Chlorocebus sabaeus MALT1 (MALT1 paracaspase)

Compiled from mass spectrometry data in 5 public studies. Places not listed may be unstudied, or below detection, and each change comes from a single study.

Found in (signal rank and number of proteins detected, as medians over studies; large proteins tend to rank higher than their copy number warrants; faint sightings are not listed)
COS-7 cells [rank 1100 of 7900 (1 study)]
Vero E6 cells (Chlorocebus sabaeus with Severe acute respiratory syndrome coronavirus 2) [rank 2000 of 4300 (4 studies, 900 to 2700)]
Vero E6 cells [rank 2400 of 5100 (2 studies, 2000 to 2900)]